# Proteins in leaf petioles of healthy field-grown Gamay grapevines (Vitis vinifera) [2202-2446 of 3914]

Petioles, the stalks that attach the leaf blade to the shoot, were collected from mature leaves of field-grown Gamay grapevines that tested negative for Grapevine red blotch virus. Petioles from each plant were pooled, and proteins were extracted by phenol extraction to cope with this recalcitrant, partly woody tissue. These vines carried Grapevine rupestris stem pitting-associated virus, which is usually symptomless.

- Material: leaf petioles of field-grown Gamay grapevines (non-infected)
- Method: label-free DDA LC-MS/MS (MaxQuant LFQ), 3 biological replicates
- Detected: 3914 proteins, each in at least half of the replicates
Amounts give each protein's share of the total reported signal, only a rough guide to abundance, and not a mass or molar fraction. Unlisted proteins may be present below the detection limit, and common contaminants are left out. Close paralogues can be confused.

symbol	description	share (ppm)	detected in
VIT_08s0007g02270	LIMR family protein	27	3/3
VIT_12s0059g02150	Aconitate hydratase	27	3/3
VIT_06s0004g04250	Histone H2B	27	3/3
VIT_02s0025g03150	Nucleoporin autopeptidase	26	3/3
VIT_11s0103g00630	Fiber protein Fb15	26	3/3
VIT_09s0070g00480	Cell wall hydroxyproline-rich glycoprotein	26	3/3
VIT_02s0154g00610	Peroxisome biogenesis protein 19-2	26	3/3
VIT_13s0106g00250	GDSL esterase/lipase	26	3/3
VIT_05s0094g00900	Mitogen-activated protein kinase	26	3/3
VIT_10s0003g00890	Mg-protoporphyrin IX chelatase	26	3/3
VIT_13s0019g03680	Ureidoglycolate hydrolase	26	3/3
VITISV_007348	fructose-bisphosphatase	26	3/3
VIT_16s0115g00340	Glycosyltransferase	26	3/3
VIT_13s0047g00200	CO(2)-response secreted protease	26	3/3
VIT_18s0001g06290	40S ribosomal protein S6	26	3/3
VIT_02s0025g03620	glutathione transferase	26	3/3
VIT_00s0510g00010	UspA domain-containing protein	26	3/3
VIT_00s0184g00050	Endoplasmic reticulum transmembrane protein	26	3/3
VIT_05s0077g01250	Glycoside hydrolase family 19 catalytic domain-containing protein	26	3/3
VIT_12s0035g01780	NADPH-dependent pterin aldehyde reductase	26	3/3
VIT_01s0011g04140	PB1 domain-containing protein	26	3/3
VITISV_041251	Alpha-galactosidase	26	3/3
VIT_07s0005g01650	Nodal modulator 1	26	3/3
VIT_12s0035g00240	MORF/ORRM1/DAG-like MORF domain-containing protein	26	3/3
VIT_17s0000g06430	Peptidyl-prolyl cis-trans isomerase	26	3/3
VIT_14s0066g00450	Altered inheritance of mitochondria protein 32	26	3/3
VIT_00s0229g00030	Protein transport protein sec16	26	3/3
VIT_04s0044g01000	pectinesterase	25	3/3
cob2	Cytochrome b	25	3/3
VIT_02s0012g01380	Uncharacterized protein	25	3/3
VIT_01s0011g04800	Nicotinate-nucleotide pyrophosphorylase [carboxylating]	25	3/3
VIT_14s0068g01260	Mitochondrial phosphate carrier protein 3, mitochondrial	25	3/3
VIT_04s0043g00380	LOW protein: ammonium transporter 1-like protein	25	3/3
VIT_01s0026g00310	AP-1 complex subunit gamma	25	3/3
VIT_02s0012g02790	Secretory carrier-associated membrane protein	25	3/3
VIT_17s0000g08000	RNase III domain-containing protein	25	3/3
VIT_01s0150g00270	Glycosyl transferase	25	3/3
VIT_12s0059g01130	non-specific serine/threonine protein kinase	25	3/3
VDE1	Uncharacterized protein	25	3/3
VIT_03s0063g01360	DUF7798 domain-containing protein	25	3/3
VITISV_028701	Carboxypeptidase	25	3/3
ifrl1	NmrA-like domain-containing protein	25	3/3
VIT_01s0010g03660	Uncharacterized protein	25	3/3
VIT_17s0000g02670	Uncharacterized protein	25	3/3
VIT_09s0002g00810	(S)-2-hydroxy-acid oxidase	25	3/3
VIT_04s0008g05540	ENTH domain-containing protein	25	3/3
VITISV_034639	P-type Ca(2+) transporter	25	3/3
VITISV_040144	Lipoyl-binding domain-containing protein	25	3/3
VIT_03s0097g00510	Oligopeptide transporter 4	25	3/3
VIT_14s0108g00140	UBC core domain-containing protein	25	3/3
VIT_12s0057g00480	RRM domain-containing protein	25	3/3
VIT_16s0022g02340	fructokinase	25	3/3
VIT_07s0005g00670	DUF538 domain-containing protein	25	3/3
VIT_00s0349g00060	HTH La-type RNA-binding domain-containing protein	25	3/3
VIT_12s0035g01830	Survival of motor neuron-related-splicing factor 30	25	3/3
VIT_19s0090g00380	Ubiquitin thioesterase OTU	25	3/3
VIT_11s0052g00400	Oligosaccharyltransferase complex subunit ostc	25	3/3
VIT_08s0040g02030	FAS1 domain-containing protein	25	3/3
VIT_02s0154g00320	14 kDa proline-rich protein DC2.15	25	3/3
VIT_01s0010g00680	Histidine kinase/HSP90-like ATPase domain-containing protein	25	3/3
VIT_15s0048g00540	Golgi SNAP receptor complex member 1	25	3/3
VIT_01s0127g00560	protein-disulfide reductase	24	3/3
VIT_09s0054g00370	alpha-1,2-Mannosidase	24	3/3
VIT_18s0001g09420	PRISE-like Rossmann-fold domain-containing protein	24	3/3
VIT_04s0044g00540	Pre-mRNA-splicing factor ISY1-like	24	3/3
Chi4C	chitinase	24	3/3
VITISV_031886	Uncharacterized protein	24	3/3
VIT_12s0059g01930	Secretory carrier-associated membrane protein	24	3/3
VITISV_040069	UDP-glycosyltransferase 83A1	24	3/3
VIT_13s0084g00610	NADH dehydrogenase [ubiquinone] 1 alpha subcomplex subunit 6	24	3/3
VIT_04s0023g01400	Protein phosphatase	24	3/3
VITISV_018734	Uncharacterized protein	24	3/3
VIT_14s0068g01640	60S ribosomal protein L7a	24	3/3
VIT_01s0011g05960	alpha,alpha-trehalose-phosphate synthase (UDP-forming)	24	3/3
VITISV_007599	Ribokinase	24	3/3
VIT_05s0062g01320	Chitinase-like protein 2	24	3/3
VIT_19s0015g01110	Vesicle transport protein	24	3/3
VIT_11s0016g02720	Vacuolar protein sorting-associated protein 32-like 2	24	3/3
VITISV_004233	DUF4408 domain-containing protein	24	3/3
VIT_14s0006g02720	Plastid hexose transporter	24	3/3
VGT1	Major facilitator superfamily (MFS) profile domain-containing protein	24	3/3
VITISV_005303	Protein plant cadmium resistance 2	24	3/3
VIT_05s0020g00610	non-specific serine/threonine protein kinase	24	3/3
VIT_00s0259g00180	Transcription factor CBF/NF-Y/archaeal histone domain-containing protein	24	3/3
VITISV_026634	Reactive Intermediate Deaminase A, chloroplastic	24	3/3
VIT_02s0025g02520	Protein HLB1	24	3/3
VIT_05s0020g04590	acylaminoacyl-peptidase	24	3/3
VIT_01s0011g05330	ENTH domain-containing protein	24	3/3
Aox2	Ubiquinol oxidase	24	3/3
VIT_09s0002g02200	Protein ROOT HAIR DEFECTIVE 3 homolog	24	3/3
VITISV_032053	YTH domain-containing family protein	24	3/3
VITISV_007322	Uncharacterized protein	24	3/3
VIT_07s0005g01890	Patatin	24	3/3
VIT_19s0015g01720	Fructose-bisphosphate aldolase	24	3/3
VIT_07s0130g00170	Cleft lip and palate transmembrane protein 1-like	24	3/3
VITISV_027789	Suppressor of forked domain-containing protein	24	3/3
VIT_16s0050g01050	PPPDE domain-containing protein	24	3/3
VIT_04s0023g03520	Cold shock domain-containing protein 3	24	3/3
VIT_11s0016g04370	t-SNARE coiled-coil homology domain-containing protein	24	3/3
VIT_00s0174g00310	Uncharacterized protein	24	3/3
VIT_19s0014g03330	PPIase cyclophilin-type domain-containing protein	24	3/3
VIT_13s0019g02780	SHSP domain-containing protein	24	3/3
VIT_07s0005g06600	Uncharacterized protein	24	3/3
VIT_08s0217g00020	ERBB-3 BINDING PROTEIN 1	24	3/3
VIT_12s0035g01950	2-C-methyl-D-erythritol 4-phosphate cytidylyltransferase, chloroplastic	24	3/3
VITISV_028215	Uncharacterized protein	24	3/3
VIT_12s0142g00400	P-type ATPase A domain-containing protein	24	3/3
VIT_08s0058g00930	alanine--glyoxylate transaminase	24	3/3
VIT_01s0150g00620	Gut esterase 1	24	3/3
VIT_00s0324g00030	Wall-associated receptor kinase galacturonan-binding domain-containing protein	24	3/3
VIT_06s0004g03840	GH18 domain-containing protein	23	3/3
VIT_16s0022g02070	Iron-binding zinc finger CDGSH type domain-containing protein	23	3/3
VIT_04s0008g01340	Uncharacterized protein	23	3/3
VIT_18s0001g09150	Calcium-transporting ATPase	23	3/3
VIT_11s0016g03110	Mitochondrial import inner membrane translocase subunit TIM17-2	23	3/3
VIT_15s0046g02010	Mitogen-activated protein kinase	23	3/3
VIT_17s0000g08890	Cell division cycle protein 48-like	23	3/3
VIT_14s0060g00680	GDSL esterase/lipase	23	3/3
VIT_00s0357g00020	3-hydroxyacyl-[acyl-carrier-protein] dehydratase	23	3/3
VIT_15s0048g01850	GH16 domain-containing protein	23	3/3
PURA	Adenylosuccinate synthetase, chloroplastic	23	3/3
VIT_16s0022g01590	Small ribosomal subunit protein uS15 N-terminal domain-containing protein	23	3/3
VIT_17s0000g09910	CBBY-like protein	23	3/3
VIT_16s0039g02220	Importin N-terminal domain-containing protein	23	3/3
VIT_12s0034g01090	GOST seven transmembrane domain-containing protein	23	3/3
VIT_08s0007g07880	Rhamnogalacturonase A/B/Epimerase-like pectate lyase domain-containing protein	23	3/3
VIT_03s0063g00770	Alpha/beta hydrolase fold-3 domain-containing protein	23	3/3
VIT_19s0014g02870	Glycoside hydrolase family 5 domain-containing protein	23	3/3
VIT_19s0014g00450	Uncharacterized protein	23	3/3
VIT_13s0067g03850	Uncharacterized protein	23	3/3
VIT_10s0071g00940	Prolyl endopeptidase	23	3/3
VIT_07s0005g04770	C2 domain-containing protein	23	3/3
VIT_11s0016g00960	Subtilisin-like protease SBT1.8	23	3/3
VIT_10s0003g00360	Uncharacterized protein	23	3/3
VIT_08s0040g02540	diaminopimelate epimerase	23	3/3
VIT_05s0102g01190	Calreticulin	23	3/3
VIT_07s0005g02590	Polygalacturonase	23	3/3
VIT_13s0067g01690	Methyltransferase	23	3/3
VITISV_007099	Protein FLX-like 3	23	3/3
VIT_19s0014g02390	Uncharacterized protein	23	3/3
VIT_15s0048g01300	Hexosyltransferase	23	3/3
VIT_07s0031g01630	RIN4 pathogenic type III effector avirulence factor Avr cleavage site domain-containing protein	23	3/3
VIT_16s0050g01770	Late embryogenesis abundant protein	23	3/3
VIT_15s0048g02690	L-gulonolactone oxidase	23	3/3
VIT_16s0098g01130	DUF7725 domain-containing protein	23	3/3
VIT_06s0004g03490	Transcription factor CBF/NF-Y/archaeal histone domain-containing protein	23	3/3
VIT_10s0071g01010	Armadillo-like repeats domain-containing protein	23	3/3
VIT_05s0094g00420	peptidylprolyl isomerase	23	3/3
VIT_04s0023g00370	C3H1-type domain-containing protein	23	3/3
VITISV_013401	Cucumisin-like	23	3/3
VIT_17s0000g07820	LIM domain-containing protein WLIM1	23	3/3
VIT_08s0007g02030	Amino acid transporter transmembrane domain-containing protein	23	3/3
VIT_01s0011g04600	Sulfhydryl oxidase	23	3/3
VIT_01s0182g00020	non-specific serine/threonine protein kinase	22	3/3
VIT_08s0105g00440	SelT-like protein	22	3/3
VIT_00s0301g00110	Aspergillus nuclease S1	22	3/3
VIT_13s0067g01970	Laccase	22	3/3
VITISV_006707	Stromal 70 kDa heat shock-related protein, chloroplastic	22	3/3
rpl16	Large ribosomal subunit protein uL16c	22	3/3
VIT_18s0001g10590	Protein TIC 22, chloroplastic	22	3/3
VIT_08s0007g08110	1-acylglycerol-3-phosphate O-acyltransferase	22	3/3
VIT_09s0002g06100	MPN domain-containing protein	22	3/3
VIT_04s0008g03320	RCC1-like domain-containing protein	22	3/3
VIT_15s0048g00350	3-phosphoshikimate 1-carboxyvinyltransferase	22	3/3
VITISV_003913	H/ACA ribonucleoprotein complex subunit	22	3/3
VIT_13s0084g00160	Uncharacterized protein	22	3/3
VITISV_007561	65-kDa microtubule-associated protein 1	22	3/3
VIT_08s0040g02010	FAS1 domain-containing protein	22	3/3
VIT_17s0000g09620	Rhodanese-like domain-containing protein 11, chloroplastic	22	3/3
VIT_01s0010g02770	adenylate kinase	22	3/3
VIT_18s0001g03250	YbaK/aminoacyl-tRNA synthetase-associated domain-containing protein	22	3/3
VIT_07s0104g00670	BSD domain-containing protein	22	3/3
VIT_14s0060g01200	Uncharacterized protein	22	3/3
VIT_06s0004g06350	PH domain-containing protein	22	3/3
VIT_19s0014g01260	Multiprotein-bridging factor 1a	22	3/3
VIT_17s0000g06350	Chlorophyll a-b binding protein, chloroplastic	22	3/3
VIT_02s0025g04280	Thaumatin-like protein	22	3/3
VIT_08s0040g01150	Protein groES	22	3/3
VIT_08s0007g03040	Fe2OG dioxygenase domain-containing protein	22	3/3
VIT_08s0007g03270	Heme-binding-like protein, chloroplastic	22	3/3
VIT_14s0060g01620	Single-stranded DNA-binding protein, mitochondrial	22	3/3
VIT_09s0002g03390	Phosphotransferase	22	3/3
VIT_04s0008g06770	MI domain-containing protein	22	3/3
VIT_12s0034g01080	3-isopropylmalate dehydrogenase	22	3/3
VIT_18s0001g14670	Rac-like GTP-binding protein RHO1	22	3/3
VIT_03s0038g03570	L-ascorbate oxidase-like	22	3/3
VIT_10s0003g02250	Eukaryotic translation initiation factor 4E-1	22	3/3
GSVIVT00014605001	Major facilitator superfamily (MFS) profile domain-containing protein	22	3/3
VITISV_036125	Mce/MlaD domain-containing protein	22	3/3
VIT_08s0007g04740	Ras-related protein RABC2a	22	3/3
VIT_08s0056g01640	Aconitase/3-isopropylmalate dehydratase large subunit alpha/beta/alpha domain-containing protein	22	3/3
VITISV_023376	HMG box domain-containing protein	22	3/3
VIT_11s0016g00780	DUF985 domain-containing protein	22	3/3
VIT_02s0087g01020	Cysteine-rich receptor-like protein kinase 10	22	3/3
VITISV_011414	Tubulin-specific chaperone A	22	3/3
VITISV_043311	MIF4G domain-containing protein	22	3/3
VIT_12s0059g01030	DUF7815 domain-containing protein	22	3/3
VIT_17s0000g04540	phosphopyruvate hydratase	22	3/3
VIT_13s0106g00230	Uncharacterized protein	21	3/3
VIT_19s0014g03920	Ubiquitinyl hydrolase 1	21	3/3
VIT_17s0000g00010	Stress up-regulated Nod 19	21	3/3
VIT_08s0007g04470	VPS37 C-terminal domain-containing protein	21	3/3
VIT_14s0068g01000	Aminopeptidase	21	3/3
VIT_00s0558g00030	Lysosomal Pro-X carboxypeptidase	21	3/3
VIT_11s0016g02990	arginine--tRNA ligase	21	3/3
VIT_15s0048g00800	SEC7 domain-containing protein	21	3/3
VITISV_032101	DEK-C domain-containing protein	21	3/3
VIT_19s0027g00710	60S ribosomal protein L27	21	3/3
VIT_02s0025g04330	Thaumatin-like protein	21	3/3
VIT_10s0116g01850	Uncharacterized protein	21	3/3
VITISV_042373	Late embryogenesis abundant protein LEA-2 subgroup domain-containing protein	21	3/3
VIT_06s0004g02320	PTM/DIR17-like Tudor domain-containing protein	21	3/3
VITISV_028706	Casein kinase II subunit alpha	21	3/3
VIT_11s0037g00340	Homoserine kinase	21	3/3
VIT_16s0039g00370	Coiled-coil domain-containing protein 12	21	3/3
VIT_01s0026g02470	RING-CH-type domain-containing protein	21	3/3
VIT_18s0166g00180	Glycine-rich RNA-binding protein RZ1A	21	3/3
VIT_03s0038g04370	histidinol-phosphatase	21	3/3
VIT_05s0029g01090	Probable glucan 1,3-alpha-glucosidase	21	3/3
VIT_03s0091g00270	TIP41-like protein	21	3/3
VITISV_017316	ATP citrate synthase	21	3/3
VITISV_024712	Protein EXORDIUM-like 2	21	3/3
VIT_01s0127g00060	alpha-glucan, water dikinase	21	3/3
VITISV_018795	Mitochondrial pyruvate carrier	21	3/3
VIT_14s0060g01700	fumarate hydratase	21	3/3
VIT_07s0031g01480	Protein heat intolerant 4	21	3/3
VIT_07s0005g00770	Putative GTP diphosphokinase RSH1, chloroplastic	21	2/3
VIT_09s0002g02630	Peptidase M20 dimerisation domain-containing protein	21	3/3
VIT_13s0064g00850	Ribosomal protein eL8/eL30/eS12/Gadd45 domain-containing protein	21	3/3
VIT_13s0067g02450	Uroporphyrinogen decarboxylase	21	3/3
VIT_08s0058g00990	Peroxidase	21	3/3
VIT_11s0118g00810	Peptidyl-prolyl cis-trans isomerase	21	3/3
VIT_07s0130g00190	Protein suppressor of gene silencing 3	21	3/3
VIT_17s0000g06010	Transmembrane protein	21	3/3
VIT_09s0002g03770	Nuclear pore complex protein NUP35	21	3/3
VIT_01s0026g00200	Xyloglucan endotransglucosylase/hydrolase	21	3/3
VIT_12s0057g00940	Glucose-6-phosphate 1-dehydrogenase	21	3/3
VIT_07s0005g00830	Subtilisin-like protease SBT1.5	21	3/3
VITISV_032133	SEC1 family transport protein SLY1	21	3/3
ANR	Anthocyanidin reductase ((2S)-flavan-3-ol-forming)	21	3/3
VIT_18s0001g01560	Uncharacterized protein	21	3/3
VIT_14s0108g00870	malate dehydrogenase	21	3/3
VIT_09s0018g01940	Pyruvate dehydrogenase E1 component subunit alpha	21	3/3
VIT_14s0171g00190	Protoporphyrinogen oxidase	21	3/3
VIT_09s0002g02120	Beta-galactosidase	21	3/3